Insulin like growth factor binding protein 7 (IGFBP7), Equus caballus

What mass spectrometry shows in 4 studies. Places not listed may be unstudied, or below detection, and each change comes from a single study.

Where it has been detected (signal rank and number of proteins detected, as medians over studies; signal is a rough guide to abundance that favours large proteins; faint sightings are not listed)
• superficial digital flexor tendon | #1200 of 4600 (1 study)
• common digital extensor tendon | #1100 of 3800 (1 study)
• deep digital flexor tendon | #1400 of 3900 (1 study)
• left atrium | #1500 of 2500 (1 study)
• right atrium | #1900 of 3000 (1 study)
• myofibroblasts | #2000 of 3200 (1 study)

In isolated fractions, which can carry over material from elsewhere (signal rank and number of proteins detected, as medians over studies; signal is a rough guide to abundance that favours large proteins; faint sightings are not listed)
• co-culture, culture medium | #68 of 600 (1 study)
• myofibroblasts, culture medium | #120 of 610 (1 study)